**Cytochrome b (MT-CYB), Gallus gallus**

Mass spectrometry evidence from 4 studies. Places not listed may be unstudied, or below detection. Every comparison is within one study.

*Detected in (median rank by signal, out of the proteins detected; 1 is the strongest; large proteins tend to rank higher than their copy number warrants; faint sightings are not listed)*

liver  no. 720 of 5300 (1 study)
brain  no. 1500 of 6300 (1 study)
DT40 cells  no. 1600 of 4100 (1 study)

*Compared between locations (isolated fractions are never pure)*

migrasomes (trypsin) vs cell body, in Gallus gallus embryo cells: 2.8× higher (n=2)